# 1-Carboxyethylleucine

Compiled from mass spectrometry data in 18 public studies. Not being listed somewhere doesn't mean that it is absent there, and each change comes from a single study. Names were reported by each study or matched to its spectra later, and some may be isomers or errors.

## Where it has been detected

blood plasma (Homo sapiens) — 5 studies
blood plasma (Mus musculus) — 2 studies
right ventricle (Rattus norvegicus) — 2 studies
blood serum (Homo sapiens) — 1 study
blood serum (Homo sapiens with Plasmodium falciparum) — 1 study
urine (Homo sapiens) — 1 study
fallopian tube epithelial cells (Homo sapiens) — 1 study
ovarian cancer cells (Homo sapiens) — 1 study
blood plasma (Mus musculus with Plasmodium chabaudi) — 1 study
cultured kidney cells (Mus musculus) — 1 study
heart (Mus musculus) — 1 study
blood serum (Mus musculus) — 1 study
colon mucosa (Mus musculus) — 1 study
gastrocnemius muscle (Mus musculus) — 1 study
edible part (Olea europaea) — 1 study
feces (microbial community with Homo sapiens) — 1 study

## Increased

blood plasma of obese adults vs blood plasma of lean adults without neuropathy | obesity without neuropathy vs lean controls | 2-fold (n=43)
blood plasma of obese adults vs blood plasma of lean adults without neuropathy | obese with neuropathy vs lean controls | 2-fold (n=43)
serum of children from Burkina Faso | Plasmodium falciparum infection vs non-infected | 1.6-fold (n=53)